CSPG4 (Chondroitin sulfate proteoglycan 4) in Bos taurus [F1MY84]

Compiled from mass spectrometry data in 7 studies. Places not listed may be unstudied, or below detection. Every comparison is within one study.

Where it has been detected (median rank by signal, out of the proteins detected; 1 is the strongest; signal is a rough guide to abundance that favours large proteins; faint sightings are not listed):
• rumen epithelium  #130 of 3000 (1 study)
• cumulus cells  #160 of 2100 (1 study)
• myoblasts  #750 of 4800 (1 study)
• testis  #1500 of 4400 (1 study)
• arcuate nucleus  #2100 of 4300 (1 study)

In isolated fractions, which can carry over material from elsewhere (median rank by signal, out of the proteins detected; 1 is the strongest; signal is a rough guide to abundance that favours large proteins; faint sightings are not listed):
• articular cartilage, culture medium  #50 of 470 (1 study)

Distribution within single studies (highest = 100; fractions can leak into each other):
• endometrium decellularized extracellular matrix 100, ovarian medulla decellularized extracellular matrix 55, ovarian cortex decellularized extracellular matrix 46, oviduct decellularized extracellular matrix 35

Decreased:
• conventional differentiation medium vs undifferentiated myoblasts in myoblast medium, in primary bovine myoblast lines derived from skeletal muscle and expanded in culture: 2.1x (n=2)

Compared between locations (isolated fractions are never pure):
• endometrium vs oviduct, in Bos taurus decellularized extracellular matrix: 2.6x higher (n=10)